## Uncharacterized protein (DMD), Cavia porcellus

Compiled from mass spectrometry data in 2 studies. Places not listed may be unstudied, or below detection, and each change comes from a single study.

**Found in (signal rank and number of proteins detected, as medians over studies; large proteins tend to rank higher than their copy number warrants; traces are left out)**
choroid | #340 of 6700 (1 study)
sclera | #330 of 6100 (1 study)
retina | #2000 of 6600 (1 study)

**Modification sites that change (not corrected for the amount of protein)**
S3552 phosphorylation (XP_013002422.1): SB p38 inhibitor treatment vs no inhibitor, both in aortic constriction plus isoproterenol heart failure [left ventricle free wall of guinea pig hearts]: 1.3-fold lower (n=4)